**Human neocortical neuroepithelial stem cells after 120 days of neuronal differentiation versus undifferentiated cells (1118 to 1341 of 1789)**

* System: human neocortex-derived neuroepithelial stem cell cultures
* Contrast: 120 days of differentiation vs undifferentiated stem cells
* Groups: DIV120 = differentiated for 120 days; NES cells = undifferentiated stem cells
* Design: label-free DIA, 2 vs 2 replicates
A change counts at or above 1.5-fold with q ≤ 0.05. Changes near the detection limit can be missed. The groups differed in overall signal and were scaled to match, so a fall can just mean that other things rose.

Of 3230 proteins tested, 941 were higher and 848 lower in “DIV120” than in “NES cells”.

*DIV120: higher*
symbol,protein,fold change,same direction in
KAT7,Histone acetyltransferase KAT7,2.3x,2/2
FNDC3A,Fibronectin type-III domain-containing protein 3A,2.3x,2/2
KYAT3,Kynurenine--oxoglutarate transaminase 3,2.3x,2/2
HSD17B4,Peroxisomal multifunctional enzyme type 2,2.3x,2/2
VAMP7,Vesicle-associated membrane protein 7,2.3x,2/2
TSFM,"Elongation factor Ts, mitochondrial",2.3x,2/2
HADH,"Hydroxyacyl-coenzyme A dehydrogenase, mitochondrial",2.2x,2/2
KIAA1671,Uncharacterized protein KIAA1671,2.2x,2/2
MTX1,Metaxin-1,2.2x,2/2
ATP2B3,Plasma membrane calcium-transporting ATPase 3,2.2x,2/2
C2CD5,C2 domain-containing protein 5,2.2x,2/2
NIT1,Deaminated glutathione amidase,2.2x,2/2
GNS,N-acetylglucosamine-6-sulfatase,2.2x,2/2
VPS18,Vacuolar protein sorting-associated protein 18 homolog,2.2x,2/2
SUCLG2,"Succinate--CoA ligase [GDP-forming] subunit beta, mitochondrial",2.2x,2/2
BLVRB,Flavin reductase (NADPH),2.2x,2/2
CHCHD3,MICOS complex subunit MIC19,2.2x,2/2
HNRNPH2,Heterogeneous nuclear ribonucleoprotein H2,2.2x,2/2
DTX3,Probable E3 ubiquitin-protein ligase DTX3,2.2x,2/2
SCP2,Sterol carrier protein 2,2.2x,2/2
FECH,"Ferrochelatase, mitochondrial",2.2x,2/2
RETSAT,"All-trans-retinol 13,14-reductase",2.2x,2/2
GNA11,Guanine nucleotide-binding protein subunit alpha-11,2.2x,2/2
RUVBL1,RuvB-like 1,2.2x,2/2
VPS41,Vacuolar protein sorting-associated protein 41 homolog,2.2x,2/2
LAMTOR4,Ragulator complex protein LAMTOR4,2.2x,2/2
GNAI2,Guanine nucleotide-binding protein G(i) subunit alpha-2,2.2x,2/2
KIF2A,Kinesin-like protein KIF2A,2.2x,2/2
PPP3CA,Protein phosphatase 3 catalytic subunit alpha,2.2x,2/2
CDS2,Phosphatidate cytidylyltransferase 2,2.2x,2/2
SERPINB1,Leukocyte elastase inhibitor,2.2x,2/2
DYNLT1,Dynein light chain Tctex-type 1,2.2x,2/2
PANK2,"Pantothenate kinase 2, mitochondrial",2.2x,2/2
DOCK1,Dedicator of cytokinesis protein 1,2.2x,2/2
EFHD2,EF-hand domain-containing protein D2,2.2x,2/2
CD59,CD59 glycoprotein,2.2x,2/2
FAM120B,Constitutive coactivator of peroxisome proliferator-activated receptor gamma,2.2x,2/2
ACAT1,"Acetyl-CoA acetyltransferase, mitochondrial",2.2x,2/2
VPS11,Vacuolar protein sorting-associated protein 11 homolog,2.2x,2/2
AP2S1,AP-2 complex subunit sigma,2.2x,2/2
DPYSL5,Dihydropyrimidinase-related protein 5,2.2x,2/2
DNPEP,Aspartyl aminopeptidase,2.2x,2/2
SH3BGRL,Adapter SH3BGRL,2.2x,2/2
ITPR1,"Inositol 1,4,5-trisphosphate-gated calcium channel ITPR1",2.2x,2/2
RO60,RNA-binding protein RO60,2.2x,2/2
SAMM50,Sorting and assembly machinery component 50 homolog,2.2x,2/2
ACAA1,"3-ketoacyl-CoA thiolase, peroxisomal",2.2x,2/2
ARVCF,Splicing regulator ARVCF,2.2x,2/2
RALGAPB,Ral GTPase-activating protein subunit beta,2.1x,2/2
PLEKHA5,Pleckstrin homology domain-containing family A member 5,2.1x,2/2
SNX27,Sorting nexin-27,2.1x,2/2
ASAP1,"Arf-GAP with SH3 domain, ANK repeat and PH domain-containing protein 1",2.1x,2/2
GNPDA2,Glucosamine-6-phosphate deaminase 2,2.1x,2/2
NENF,Neudesin,2.1x,2/2
CRYZ,Quinone oxidoreductase,2.1x,2/2
PFKM,"ATP-dependent 6-phosphofructokinase, muscle type",2.1x,2/2
DNAAF5,Dynein axonemal assembly factor 5,2.1x,2/2
DDX24,ATP-dependent RNA helicase DDX24,2.1x,2/2
MRPL47,Large ribosomal subunit protein uL29m,2.1x,2/2
FNBP1,Formin-binding protein 1,2.1x,2/2
SLC25A1,"Tricarboxylate transport protein, mitochondrial",2.1x,2/2
RDH13,Retinol dehydrogenase 13,2.1x,2/2
TOR1AIP1,Torsin-1A-interacting protein 1,2.1x,2/2
STX2,Syntaxin-2,2.1x,2/2
CIRBP,Cold-inducible RNA-binding protein,2.1x,2/2
SLC4A2,Anion exchange protein 2,2.1x,2/2
VPS39,Vam6/Vps39-like protein,2.1x,2/2
DIABLO,Diablo IAP-binding mitochondrial protein,2.1x,2/2
GET3,ATPase GET3,2.1x,2/2
PDHA1,"Pyruvate dehydrogenase E1 component subunit alpha, somatic form, mitochondrial",2.1x,2/2
ENO2,Gamma-enolase,2.1x,2/2
MAPK1,Mitogen-activated protein kinase 1,2.1x,2/2
SYNJ2BP,Synaptojanin-2-binding protein,2.1x,2/2
KIF5A,Kinesin heavy chain isoform 5A,2.1x,2/2
C1QBP,"Complement component 1 Q subcomponent-binding protein, mitochondrial",2.1x,2/2
ISCA2,"Iron-sulfur cluster assembly 2 homolog, mitochondrial",2.1x,2/2
PTGES2,Prostaglandin E synthase 2,2.1x,2/2
FAHD2A,"Oxaloacetate tautomerase FAHD2A, mitochondrial",2.1x,2/2
NTPCR,Cancer-related nucleoside-triphosphatase,2.1x,2/2
SPTAN1,"Spectrin alpha chain, non-erythrocytic 1",2.1x,2/2
ASMTL,Probable bifunctional dTTP/UTP pyrophosphatase/methyltransferase protein,2.1x,2/2
COMT,Catechol O-methyltransferase,2.1x,2/2
GNAS,Guanine nucleotide-binding protein G(s) subunit alpha isoforms XLas,2.1x,2/2
ODR4,Protein odr-4 homolog,2x,2/2
NQO2,Ribosyldihydronicotinamide dehydrogenase [quinone],2x,2/2
STXBP3,Syntaxin-binding protein 3,2x,2/2
MRPL23,Large ribosomal subunit protein uL23m,2x,2/2
ATP6V0D1,V-type proton ATPase subunit d 1,2x,2/2
LAMTOR1,Ragulator complex protein LAMTOR1,2x,2/2
HEATR5A,HEAT repeat-containing protein 5A,2x,2/2
GATD1,Glutamine amidotransferase-like class 1 domain-containing protein 1,2x,2/2
VPS26B,Vacuolar protein sorting-associated protein 26B,2x,2/2
NAT14,Probable N-acetyltransferase 14,2x,2/2
ALG11,"GDP-Man:Man(3)GlcNAc(2)-PP-Dol alpha-1,2-mannosyltransferase",2x,2/2
PRXL2A,Peroxiredoxin-like 2A,2x,2/2
VDAC1,Non-selective voltage-gated ion channel VDAC1,2x,2/2
IMPA1,Inositol monophosphatase 1,2x,2/2
TM9SF1,Transmembrane 9 superfamily member 1,2x,2/2
TMEM205,Transmembrane protein 205,2x,2/2
ARF6,ADP-ribosylation factor 6,2x,2/2
ATAD1,Outer mitochondrial transmembrane helix translocase,2x,2/2
MAIP1,"m-AAA protease-interacting protein 1, mitochondrial",2x,2/2
PAXX,Protein PAXX,2x,2/2
RRAGA,Ras-related GTP-binding protein A,2x,2/2
AK2,"Adenylate kinase 2, mitochondrial",2x,2/2
ACBD5,Acyl-CoA-binding domain-containing protein 5,2x,2/2
TST,Thiosulfate sulfurtransferase,2x,2/2
HSPD1,"60 kDa heat shock protein, mitochondrial",2x,2/2
UGP2,UTP--glucose-1-phosphate uridylyltransferase,2x,2/2
WDR48,WD repeat-containing protein 48,2x,2/2
SFXN1,Sideroflexin-1,2x,2/2
PBXIP1,Pre-B-cell leukemia transcription factor-interacting protein 1,2x,2/2

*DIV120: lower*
gene name,protein name,fold change,same direction in
RPS7,Small ribosomal subunit protein eS7,1.8x,2/2
NAMPT,Nicotinamide phosphoribosyltransferase,1.8x,2/2
RPLP0,Large ribosomal subunit protein uL10,1.8x,2/2
ZC3H11A,Zinc finger CCCH domain-containing protein 11A,1.8x,2/2
RPL35A,Large ribosomal subunit protein eL33,1.8x,2/2
MAP2K1,Dual specificity mitogen-activated protein kinase kinase 1,1.8x,2/2
TMEM63A,Mechanosensitive cation channel TMEM63A,1.8x,2/2
BAIAP2,BAR/IMD domain-containing adapter protein 2,1.8x,2/2
VARS1,Valine--tRNA ligase,1.8x,2/2
RPS9,Small ribosomal subunit protein uS4,1.8x,2/2
ORMDL1,ORM1-like protein 1,1.8x,2/2
MYO1E,Unconventional myosin-Ie,1.8x,2/2
SGTB,Small glutamine-rich tetratricopeptide repeat-containing protein beta,1.8x,2/2
PPP4R3A,Serine/threonine-protein phosphatase 4 regulatory subunit 3A,1.8x,2/2
PABPC1,Polyadenylate-binding protein 1,1.8x,2/2
SMARCA5,SWI/SNF-related matrix-associated actin-dependent regulator of chromatin subfamily A member 5,1.8x,2/2
RPS24,Small ribosomal subunit protein eS24,1.8x,2/2
CCT8,T-complex protein 1 subunit theta,1.8x,2/2
PLP2,Proteolipid protein 2,1.8x,2/2
SHPK,Sedoheptulokinase,1.8x,2/2
ATIC,Bifunctional purine biosynthesis protein ATIC,1.8x,2/2
EIF3H,Eukaryotic translation initiation factor 3 subunit H,1.8x,2/2
ABCE1,ATP-binding cassette sub-family E member 1,1.8x,2/2
DFFA,DNA fragmentation factor subunit alpha,1.8x,2/2
RPS26,Small ribosomal subunit protein eS26,1.8x,2/2
AFG2A,ATPase family gene 2 protein homolog A,1.8x,2/2
RPL13,Large ribosomal subunit protein eL13,1.8x,2/2
CELF1,CUGBP Elav-like family member 1,1.8x,2/2
RPS27A,Ubiquitin-ribosomal protein eS31 fusion protein,1.8x,2/2
CCDC124,Coiled-coil domain-containing protein 124,1.8x,2/2
ACTN2,Alpha-actinin-2,1.8x,2/2
LRRC59,Leucine-rich repeat-containing protein 59,1.8x,2/2
TUBB6,Tubulin beta-6 chain,1.8x,2/2
RPS14,Small ribosomal subunit protein uS11,1.8x,2/2
SAP30BP,SAP30-binding protein,1.8x,2/2
AKT1,RAC-alpha serine/threonine-protein kinase,1.8x,2/2
LARP1,La-related protein 1,1.8x,2/2
RALY,RNA-binding protein Raly,1.8x,2/2
STRAP,Serine-threonine kinase receptor-associated protein,1.8x,2/2
HSP90AB3P,Putative heat shock protein HSP 90-beta-3,1.8x,2/2
EIF3E,Eukaryotic translation initiation factor 3 subunit E,1.8x,2/2
YARS1,"Tyrosine--tRNA ligase, cytoplasmic",1.8x,2/2
DNAJC7,DnaJ homolog subfamily C member 7,1.8x,2/2
DNM1L,Dynamin-1-like protein,1.8x,2/2
CIAO2B,Cytosolic iron-sulfur assembly component 2B,1.8x,2/2
TMEM214,Transmembrane protein 214,1.8x,2/2
NACA,"Nascent polypeptide-associated complex subunit alpha, muscle-specific form",1.8x,2/2
NECTIN2,Nectin-2,1.8x,2/2
EIF4G1,Eukaryotic translation initiation factor 4 gamma 1,1.8x,2/2
MYO5A,Unconventional myosin-Va,1.7x,2/2
EIF3D,Eukaryotic translation initiation factor 3 subunit D,1.7x,2/2
USP10,Ubiquitin carboxyl-terminal hydrolase 10,1.7x,2/2
GMPS,GMP synthase [glutamine-hydrolyzing],1.7x,2/2
CAMK1,Calcium/calmodulin-dependent protein kinase type 1,1.7x,2/2
ZNF428,Zinc finger protein 428,1.7x,2/2
ATXN10,Ataxin-10,1.7x,2/2
FLOT1,Flotillin-1,1.7x,2/2
PRPF4,U4/U6 small nuclear ribonucleoprotein Prp4,1.7x,2/2
HSPBP1,Hsp70-binding protein 1,1.7x,2/2
RPS11,Small ribosomal subunit protein uS17,1.7x,2/2
ADNP,Activity-dependent neuroprotector homeobox protein,1.7x,2/2
DDX50,ATP-dependent RNA helicase DDX50,1.7x,2/2
RSL1D1,Ribosomal L1 domain-containing protein 1,1.7x,2/2
BAX,Apoptosis regulator BAX,1.7x,2/2
DCUN1D1,DCN1-like protein 1,1.7x,2/2
STRN3,Striatin-3,1.7x,2/2
NONO,Non-POU domain-containing octamer-binding protein,1.7x,2/2
FOCAD,Focadhesin,1.7x,2/2
DNAJB1,DnaJ homolog subfamily B member 1,1.7x,2/2
MAPRE1,Microtubule-associated protein RP/EB family member 1,1.7x,2/2
RPL15,Large ribosomal subunit protein eL15,1.7x,2/2
SSRP1,FACT complex subunit SSRP1,1.7x,2/2
POGLUT2,Protein O-glucosyltransferase 2,1.7x,2/2
NLN,"Neurolysin, mitochondrial",1.7x,2/2
EIF2S3,Eukaryotic translation initiation factor 2 subunit 3,1.7x,2/2
HCCS,Holocytochrome c-type synthase,1.7x,2/2
TUSC3,Dolichyl-diphosphooligosaccharide--protein glycosyltransferase subunit TUSC3,1.7x,2/2
PKN1,Serine/threonine-protein kinase N1,1.7x,2/2
HINT1,Adenosine 5'-monophosphoramidase HINT1,1.7x,2/2
ATL3,Atlastin-3,1.7x,2/2
TIGAR,"Fructose-2,6-bisphosphatase TIGAR",1.7x,2/2
CAMSAP2,Calmodulin-regulated spectrin-associated protein 2,1.7x,2/2
PCYT1A,Choline-phosphate cytidylyltransferase A,1.7x,2/2
SET,Protein SET,1.7x,2/2
RPL13A,Large ribosomal subunit protein uL13,1.7x,2/2
CALU,Calumenin,1.7x,2/2
BAZ1B,Tyrosine-protein kinase BAZ1B,1.7x,2/2
ARL2BP,ADP-ribosylation factor-like protein 2-binding protein,1.7x,2/2
CDK11A,Cyclin-dependent kinase 11A,1.7x,2/2
PSME3,Proteasome activator complex subunit 3,1.7x,2/2
CMPK1,UMP-CMP kinase,1.7x,2/2
RPL13AP3,Putative ribosomal protein uL13-like,1.7x,2/2
TCOF1,Treacle protein,1.7x,2/2
RPS6KA3,Ribosomal protein S6 kinase alpha-3,1.7x,2/2
MTARC2,Mitochondrial amidoxime reducing component 2,1.7x,2/2
RPL36,Large ribosomal subunit protein eL36,1.7x,2/2
RBM26,RNA-binding protein 26,1.7x,2/2
RPL5,Large ribosomal subunit protein uL18,1.7x,2/2
ARAF,Serine/threonine-protein kinase A-Raf,1.7x,2/2
FADS1,Acyl-CoA (8-3)-desaturase,1.7x,2/2
RPS18,Small ribosomal subunit protein uS13,1.7x,2/2
WBP11,WW domain-binding protein 11,1.7x,2/2
PPIA,Peptidyl-prolyl cis-trans isomerase A,1.7x,2/2
PYM1,Partner of Y14 and mago,1.7x,2/2
PGRMC1,Membrane-associated progesterone receptor component 1,1.7x,2/2
SUMO1P1,Small ubiquitin-related modifier 5,1.7x,2/2
ETF1,Eukaryotic peptide chain release factor subunit 1,1.7x,2/2
PRMT8,Protein arginine N-methyltransferase 8,1.7x,2/2
RPL6,Large ribosomal subunit protein eL6,1.7x,2/2
MYO1F,Unconventional myosin-If,1.7x,2/2
PRMT1,Protein arginine N-methyltransferase 1,1.7x,2/2
UCHL3,Ubiquitin carboxyl-terminal hydrolase isozyme L3,1.7x,2/2